## 40S ribosomal protein S5 (RS5) in Salmo salar

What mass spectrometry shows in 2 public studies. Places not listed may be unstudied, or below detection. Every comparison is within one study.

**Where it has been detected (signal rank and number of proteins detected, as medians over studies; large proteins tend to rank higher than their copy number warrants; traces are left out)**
- pituitary gland | no. 610 of 9400 (1 study)
- skin mucus | no. 290 of 860 (1 study)
- telencephalon | no. 1800 of 9700 (1 study)
- medulla oblongata | no. 2200 of 9100 (1 study)
- optic tectum | no. 2400 of 9400 (1 study)
- cerebellum | no. 2800 of 9300 (1 study)